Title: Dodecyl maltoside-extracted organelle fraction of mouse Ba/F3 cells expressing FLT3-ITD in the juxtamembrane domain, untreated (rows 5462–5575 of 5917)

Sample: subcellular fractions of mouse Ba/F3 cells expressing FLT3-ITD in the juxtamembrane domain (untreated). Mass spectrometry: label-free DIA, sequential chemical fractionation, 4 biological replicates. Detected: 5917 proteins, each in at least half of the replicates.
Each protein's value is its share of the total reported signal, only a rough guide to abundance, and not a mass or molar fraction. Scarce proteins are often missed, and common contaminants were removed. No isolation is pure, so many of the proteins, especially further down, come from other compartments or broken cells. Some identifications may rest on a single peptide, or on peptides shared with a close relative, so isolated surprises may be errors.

{"rank": 5462, "gene": "Rps6ka4", "protein_id": "Q9Z2B9", "amount (ppm)": 2.1, "seen_in": "2/4", "usual_location": "nucleus"}
{"rank": 5463, "gene": "Wdr6", "protein_id": "Q99ME2", "amount (ppm)": 2.1, "seen_in": "2/4", "usual_location": "cytoplasm"}
{"rank": 5464, "gene": "Gimap5", "protein_id": "Q8BWF2", "amount (ppm)": 2.1, "seen_in": "3/4", "usual_location": "lysosome and endosome"}
{"rank": 5465, "gene": "Sdf2", "protein_id": "Q9DCT5", "amount (ppm)": 2.1, "seen_in": "2/4", "usual_location": "secreted"}
{"rank": 5466, "gene": "Taf5", "protein_id": "Q8C092", "amount (ppm)": 2.1, "seen_in": "2/4", "usual_location": "nucleus"}
{"rank": 5467, "gene": "Homez", "protein_id": "Q80W88", "amount (ppm)": 2.1, "seen_in": "2/4", "usual_location": "nucleus"}
{"rank": 5468, "gene": "Exoc2", "protein_id": "Q9D4H1", "amount (ppm)": 2.1, "seen_in": "2/4", "usual_location": "midbody and midbody ring"}
{"rank": 5469, "gene": "Gtf2h2", "protein_id": "Q9JIB4", "amount (ppm)": 2.1, "seen_in": "3/4", "usual_location": "nucleus"}
{"rank": 5470, "gene": "Mllt1", "protein_id": "Mllt1", "amount (ppm)": 2.1, "seen_in": "2/4", "usual_location": ""}
{"rank": 5471, "gene": "Fam219a", "protein_id": "Q9D772", "amount (ppm)": 2.1, "seen_in": "2/4", "usual_location": ""}
{"rank": 5472, "gene": "Zmynd8", "protein_id": "Zmynd8", "amount (ppm)": 2.1, "seen_in": "2/4", "usual_location": ""}
{"rank": 5473, "gene": "Mif4gd", "protein_id": "Q3UBZ5", "amount (ppm)": 2.1, "seen_in": "2/4", "usual_location": "cytoplasm and nucleus"}
{"rank": 5474, "gene": "Ppip5k2", "protein_id": "Q6ZQB6", "amount (ppm)": 2.1, "seen_in": "2/4", "usual_location": "cytoplasm and cytosol"}
{"rank": 5475, "gene": "Parp4", "protein_id": "E9PYK3", "amount (ppm)": 2, "seen_in": "3/4", "usual_location": "cytoplasm and nucleus"}
{"rank": 5476, "gene": "Ucp2", "protein_id": "P70406", "amount (ppm)": 2, "seen_in": "3/4", "usual_location": "mitochondrion"}
{"rank": 5477, "gene": "Gm6096", "protein_id": "Gm6096", "amount (ppm)": 2, "seen_in": "2/4", "usual_location": ""}
{"rank": 5478, "gene": "Naa30", "protein_id": "Q8CES0", "amount (ppm)": 2, "seen_in": "2/4", "usual_location": "cytoplasm and nucleus"}
{"rank": 5479, "gene": "Ldlrap1", "protein_id": "Q8C142", "amount (ppm)": 2, "seen_in": "3/4", "usual_location": "cytoplasm"}
{"rank": 5480, "gene": "Pcsk7", "protein_id": "Q61139", "amount (ppm)": 2, "seen_in": "2/4", "usual_location": "Golgi"}
{"rank": 5481, "gene": "Arrdc1", "protein_id": "Q99KN1", "amount (ppm)": 2, "seen_in": "2/4", "usual_location": "cell membrane"}
{"rank": 5482, "gene": "Adnp2", "protein_id": "Q8CHC8", "amount (ppm)": 2, "seen_in": "2/4", "usual_location": "nucleus"}
{"rank": 5483, "gene": "Hat1", "protein_id": "Q8BY71", "amount (ppm)": 2, "seen_in": "2/4", "usual_location": "nucleus and mitochondrion"}
{"rank": 5484, "gene": "Grk6", "protein_id": "O70293", "amount (ppm)": 2, "seen_in": "4/4", "usual_location": "membrane"}
{"rank": 5485, "gene": "Sin3b", "protein_id": "Q62141", "amount (ppm)": 2, "seen_in": "4/4", "usual_location": "nucleus"}
{"rank": 5486, "gene": "Clcn2", "protein_id": "Q9R0A1", "amount (ppm)": 2, "seen_in": "2/4", "usual_location": "cell membrane and myelin membrane"}
{"rank": 5487, "gene": "Atg101", "protein_id": "Q9D8Z6", "amount (ppm)": 2, "seen_in": "2/4", "usual_location": "cytoplasm and preautophagosomal structure"}
{"rank": 5488, "gene": "Cdca5", "protein_id": "Q9CPY3", "amount (ppm)": 2, "seen_in": "2/4", "usual_location": "nucleus and chromosome"}
{"rank": 5489, "gene": "Phf2", "protein_id": "Q9WTU0", "amount (ppm)": 2, "seen_in": "2/4", "usual_location": "nucleus and nucleolus"}
{"rank": 5490, "gene": "Pxn", "protein_id": "Q8VI36", "amount (ppm)": 2, "seen_in": "2/4", "usual_location": "cytoplasm and cytoskeleton"}
{"rank": 5491, "gene": "Gata1", "protein_id": "P17679", "amount (ppm)": 2, "seen_in": "2/4", "usual_location": "nucleus"}
{"rank": 5492, "gene": "Rad51", "protein_id": "Q08297", "amount (ppm)": 2, "seen_in": "2/4", "usual_location": "nucleus and cytoplasm"}
{"rank": 5493, "gene": "Ccdc6", "protein_id": "D3YZP9", "amount (ppm)": 2, "seen_in": "2/4", "usual_location": "cytoplasm and cytoskeleton"}
{"rank": 5494, "gene": "Gins3", "protein_id": "Q9CY94", "amount (ppm)": 2, "seen_in": "3/4", "usual_location": "nucleus and chromosome"}
{"rank": 5495, "gene": "Plekhm1", "protein_id": "Q7TSI1", "amount (ppm)": 2, "seen_in": "4/4", "usual_location": "autolysosome membrane and endosome membrane"}
{"rank": 5496, "gene": "Mgmt", "protein_id": "P26187", "amount (ppm)": 2, "seen_in": "2/4", "usual_location": "nucleus"}
{"rank": 5497, "gene": "Dennd4b", "protein_id": "Q3U1Y4", "amount (ppm)": 2, "seen_in": "2/4", "usual_location": "Golgi"}
{"rank": 5498, "gene": "Fuk", "protein_id": "Fuk", "amount (ppm)": 2, "seen_in": "3/4", "usual_location": ""}
{"rank": 5499, "gene": "Ythdc2", "protein_id": "B2RR83", "amount (ppm)": 2, "seen_in": "3/4", "usual_location": "cytoplasm and perinuclear region"}
{"rank": 5500, "gene": "Ankib1", "protein_id": "Q6ZPS6", "amount (ppm)": 2, "seen_in": "2/4", "usual_location": ""}
{"rank": 5501, "gene": "Bcas3", "protein_id": "Q8CCN5", "amount (ppm)": 2, "seen_in": "2/4", "usual_location": "nucleus and cytoplasm"}
{"rank": 5502, "gene": "Gzf1", "protein_id": "Q4VBD9", "amount (ppm)": 2, "seen_in": "2/4", "usual_location": "nucleus and cytoplasm"}
{"rank": 5503, "gene": "Ect2", "protein_id": "Q07139", "amount (ppm)": 2, "seen_in": "3/4", "usual_location": "nucleus and cytoplasm"}
{"rank": 5504, "gene": "Smyd2", "protein_id": "Q8R5A0", "amount (ppm)": 1.9, "seen_in": "4/4", "usual_location": "cytoplasm and cytosol"}
{"rank": 5505, "gene": "Stat6", "protein_id": "P52633", "amount (ppm)": 1.9, "seen_in": "2/4", "usual_location": "cytoplasm and nucleus"}
{"rank": 5506, "gene": "Gga2", "protein_id": "Q6P5E6", "amount (ppm)": 1.9, "seen_in": "3/4", "usual_location": "Golgi and endosome membrane"}
{"rank": 5507, "gene": "Srxn1", "protein_id": "Q9D975", "amount (ppm)": 1.9, "seen_in": "3/4", "usual_location": "cytoplasm"}
{"rank": 5508, "gene": "Gmds", "protein_id": "Q8K0C9", "amount (ppm)": 1.9, "seen_in": "3/4", "usual_location": ""}
{"rank": 5509, "gene": "Prcc", "protein_id": "Prcc", "amount (ppm)": 1.9, "seen_in": "2/4", "usual_location": ""}
{"rank": 5510, "gene": "Mgst1", "protein_id": "Q91VS7", "amount (ppm)": 1.9, "seen_in": "3/4", "usual_location": "endoplasmic reticulum and mitochondrion"}
{"rank": 5511, "gene": "Pop4", "protein_id": "Q9CR08", "amount (ppm)": 1.9, "seen_in": "3/4", "usual_location": "nucleus and nucleolus"}
{"rank": 5512, "gene": "Trappc6a", "protein_id": "Q78XR0", "amount (ppm)": 1.9, "seen_in": "3/4", "usual_location": "Golgi and endoplasmic reticulum"}
{"rank": 5513, "gene": "Inpp5a", "protein_id": "Q7TNC9", "amount (ppm)": 1.9, "seen_in": "4/4", "usual_location": "cell membrane and cell projection"}
{"rank": 5514, "gene": "Rnf168", "protein_id": "Q80XJ2", "amount (ppm)": 1.9, "seen_in": "4/4", "usual_location": "nucleus"}
{"rank": 5515, "gene": "Trappc10", "protein_id": "Q3TLI0", "amount (ppm)": 1.9, "seen_in": "2/4", "usual_location": "Golgi"}
{"rank": 5516, "gene": "H2-Ob", "protein_id": "H2-Ob", "amount (ppm)": 1.9, "seen_in": "2/4", "usual_location": ""}
{"rank": 5517, "gene": "Gemin6", "protein_id": "Q9CX53", "amount (ppm)": 1.9, "seen_in": "2/4", "usual_location": "nucleus and nucleoplasm"}
{"rank": 5518, "gene": "Trove2", "protein_id": "Trove2", "amount (ppm)": 1.9, "seen_in": "3/4", "usual_location": ""}
{"rank": 5519, "gene": "Ercc2", "protein_id": "O08811", "amount (ppm)": 1.9, "seen_in": "3/4", "usual_location": "nucleus and cytoplasm"}
{"rank": 5520, "gene": "Tec", "protein_id": "P24604", "amount (ppm)": 1.9, "seen_in": "2/4", "usual_location": "cytoplasm and cell membrane"}
{"rank": 5521, "gene": "Mpi", "protein_id": "Q924M7", "amount (ppm)": 1.9, "seen_in": "2/4", "usual_location": "cytoplasm"}
{"rank": 5522, "gene": "Rnf4", "protein_id": "Q9QZS2", "amount (ppm)": 1.9, "seen_in": "2/4", "usual_location": "cytoplasm and nucleus"}
{"rank": 5523, "gene": "Slc38a9", "protein_id": "Q8BGD6", "amount (ppm)": 1.9, "seen_in": "2/4", "usual_location": "lysosome and late endosome membrane"}
{"rank": 5524, "gene": "Smim19", "protein_id": "Q80ZU4", "amount (ppm)": 1.9, "seen_in": "3/4", "usual_location": "membrane"}
{"rank": 5525, "gene": "Osbpl2", "protein_id": "Q8BX94", "amount (ppm)": 1.9, "seen_in": "2/4", "usual_location": "cytoplasm and cytosol"}
{"rank": 5526, "gene": "Cyld", "protein_id": "Q80TQ2", "amount (ppm)": 1.9, "seen_in": "3/4", "usual_location": "cytoplasm and perinuclear region"}
{"rank": 5527, "gene": "Klhl9", "protein_id": "Q6ZPT1", "amount (ppm)": 1.9, "seen_in": "2/4", "usual_location": ""}
{"rank": 5528, "gene": "Zbtb11", "protein_id": "G5E8B9", "amount (ppm)": 1.9, "seen_in": "2/4", "usual_location": "nucleus and nucleolus"}
{"rank": 5529, "gene": "Atxn3", "protein_id": "Q9CVD2", "amount (ppm)": 1.9, "seen_in": "2/4", "usual_location": "nucleus and lysosome"}
{"rank": 5530, "gene": "Bub1", "protein_id": "O08901", "amount (ppm)": 1.8, "seen_in": "2/4", "usual_location": "nucleus and chromosome"}
{"rank": 5531, "gene": "Sp3", "protein_id": "O70494", "amount (ppm)": 1.8, "seen_in": "2/4", "usual_location": "nucleus and pml body"}
{"rank": 5532, "gene": "Gtf2a2", "protein_id": "Q80ZM7", "amount (ppm)": 1.8, "seen_in": "2/4", "usual_location": "nucleus"}
{"rank": 5533, "gene": "Wbp4", "protein_id": "Q61048", "amount (ppm)": 1.8, "seen_in": "2/4", "usual_location": "nucleus"}
{"rank": 5534, "gene": "Arl2bp", "protein_id": "Q9D385", "amount (ppm)": 1.8, "seen_in": "2/4", "usual_location": "cytoplasm and mitochondrion"}
{"rank": 5535, "gene": "Znf592", "protein_id": "Q8BHZ4", "amount (ppm)": 1.8, "seen_in": "2/4", "usual_location": "nucleus"}
{"rank": 5536, "gene": "Baz2b", "protein_id": "A2AUY4", "amount (ppm)": 1.8, "seen_in": "2/4", "usual_location": "nucleus"}
{"rank": 5537, "gene": "Iqgap3", "protein_id": "Iqgap3", "amount (ppm)": 1.8, "seen_in": "2/4", "usual_location": ""}
{"rank": 5538, "gene": "Mad2l1bp", "protein_id": "Q9DCX1", "amount (ppm)": 1.8, "seen_in": "2/4", "usual_location": "nucleus and nucleoplasm"}
{"rank": 5539, "gene": "Esrra", "protein_id": "O08580", "amount (ppm)": 1.8, "seen_in": "2/4", "usual_location": "nucleus and cytoplasm"}
{"rank": 5540, "gene": "Samd1", "protein_id": "D3YXK1", "amount (ppm)": 1.8, "seen_in": "3/4", "usual_location": "nucleus and chromosome"}
{"rank": 5541, "gene": "Nepro", "protein_id": "Q8R2U2", "amount (ppm)": 1.8, "seen_in": "2/4", "usual_location": "nucleus and nucleolus"}
{"rank": 5542, "gene": "Terf2ip", "protein_id": "Q91VL8", "amount (ppm)": 1.8, "seen_in": "2/4", "usual_location": "nucleus and cytoplasm"}
{"rank": 5543, "gene": "Fbxo30", "protein_id": "Q8BJL1", "amount (ppm)": 1.8, "seen_in": "2/4", "usual_location": ""}
{"rank": 5544, "gene": "Srpk2", "protein_id": "O54781", "amount (ppm)": 1.8, "seen_in": "2/4", "usual_location": "cytoplasm and nucleus"}
{"rank": 5545, "gene": "Fosl2", "protein_id": "P47930", "amount (ppm)": 1.8, "seen_in": "2/4", "usual_location": "nucleus"}
{"rank": 5546, "gene": "Abca1", "protein_id": "P41233", "amount (ppm)": 1.8, "seen_in": "4/4", "usual_location": "cell membrane and endosome"}
{"rank": 5547, "gene": "Arl6ip4", "protein_id": "Q9JM93", "amount (ppm)": 1.8, "seen_in": "2/4", "usual_location": "nucleus and nucleolus"}
{"rank": 5548, "gene": "Adgrg3", "protein_id": "Q8R0T6", "amount (ppm)": 1.8, "seen_in": "2/4", "usual_location": "cell membrane"}
{"rank": 5549, "gene": "Cyb5r4", "protein_id": "Q3TDX8", "amount (ppm)": 1.8, "seen_in": "3/4", "usual_location": "endoplasmic reticulum"}
{"rank": 5550, "gene": "Slc39a9", "protein_id": "Q8BFU1", "amount (ppm)": 1.8, "seen_in": "2/4", "usual_location": "Golgi and cell membrane"}
{"rank": 5551, "gene": "Pik3cb", "protein_id": "Q8BTI9", "amount (ppm)": 1.8, "seen_in": "2/4", "usual_location": "cytoplasm and nucleus"}
{"rank": 5552, "gene": "Dhx35", "protein_id": "Dhx35", "amount (ppm)": 1.8, "seen_in": "2/4", "usual_location": ""}
{"rank": 5553, "gene": "Csnk1e", "protein_id": "Q9JMK2", "amount (ppm)": 1.8, "seen_in": "2/4", "usual_location": "cytoplasm and nucleus"}
{"rank": 5554, "gene": "2410004B18Rik", "protein_id": "2410004B18Rik", "amount (ppm)": 1.8, "seen_in": "2/4", "usual_location": ""}
{"rank": 5555, "gene": "Ripor2", "protein_id": "Q80U16", "amount (ppm)": 1.8, "seen_in": "3/4", "usual_location": "cytoplasm and cytoskeleton"}
{"rank": 5556, "gene": "Med22", "protein_id": "Q62276", "amount (ppm)": 1.8, "seen_in": "3/4", "usual_location": "nucleus"}
{"rank": 5557, "gene": "Arhgap5", "protein_id": "P97393", "amount (ppm)": 1.8, "seen_in": "2/4", "usual_location": "cytoplasm and cell membrane"}
{"rank": 5558, "gene": "Satb1", "protein_id": "Q60611", "amount (ppm)": 1.8, "seen_in": "2/4", "usual_location": "nucleus and pml body"}
{"rank": 5559, "gene": "Alg14", "protein_id": "Q9D081", "amount (ppm)": 1.8, "seen_in": "3/4", "usual_location": "endoplasmic reticulum"}
{"rank": 5560, "gene": "Haus1", "protein_id": "Q8BHX1", "amount (ppm)": 1.8, "seen_in": "3/4", "usual_location": "cytoplasm and cytoskeleton"}
{"rank": 5561, "gene": "Arhgef40", "protein_id": "Q3UPH7", "amount (ppm)": 1.8, "seen_in": "3/4", "usual_location": "cytoplasm"}
{"rank": 5562, "gene": "Tbc1d8b", "protein_id": "A3KGB4", "amount (ppm)": 1.8, "seen_in": "3/4", "usual_location": "cytoplasm and cytosol"}
{"rank": 5563, "gene": "Rpusd2", "protein_id": "Q149F1", "amount (ppm)": 1.7, "seen_in": "2/4", "usual_location": ""}
{"rank": 5564, "gene": "Ncdn", "protein_id": "Q9Z0E0", "amount (ppm)": 1.7, "seen_in": "2/4", "usual_location": "cytoplasm and cytosol"}
{"rank": 5565, "gene": "Kptn", "protein_id": "Q8VCX6", "amount (ppm)": 1.7, "seen_in": "2/4", "usual_location": "lysosome and cell projection"}
{"rank": 5566, "gene": "Ptpn21", "protein_id": "Q62136", "amount (ppm)": 1.7, "seen_in": "2/4", "usual_location": "cytoplasm and cytoskeleton"}
{"rank": 5567, "gene": "Leng8", "protein_id": "Q8CBY3", "amount (ppm)": 1.7, "seen_in": "3/4", "usual_location": ""}
{"rank": 5568, "gene": "Nfrkb", "protein_id": "Q6PIJ4", "amount (ppm)": 1.7, "seen_in": "2/4", "usual_location": "nucleus"}
{"rank": 5569, "gene": "Ubxn7", "protein_id": "Q6P5G6", "amount (ppm)": 1.7, "seen_in": "2/4", "usual_location": "nucleus"}
{"rank": 5570, "gene": "Sdr9c7", "protein_id": "Q8K3P0", "amount (ppm)": 1.7, "seen_in": "2/4", "usual_location": "cytoplasm"}
{"rank": 5571, "gene": "Znf668", "protein_id": "Q8K2R5", "amount (ppm)": 1.7, "seen_in": "3/4", "usual_location": "nucleus"}
{"rank": 5572, "gene": "Elp4", "protein_id": "Q9ER73", "amount (ppm)": 1.7, "seen_in": "2/4", "usual_location": "cytoplasm and nucleus"}
{"rank": 5573, "gene": "Taf1", "protein_id": "Q80UV9", "amount (ppm)": 1.7, "seen_in": "2/4", "usual_location": "nucleus"}
{"rank": 5574, "gene": "Ift140", "protein_id": "E9PY46", "amount (ppm)": 1.7, "seen_in": "2/4", "usual_location": "cytoplasm and cytoskeleton"}
{"rank": 5575, "gene": "Stk35", "protein_id": "Q80ZW0", "amount (ppm)": 1.7, "seen_in": "2/4", "usual_location": "nucleus and nucleolus"}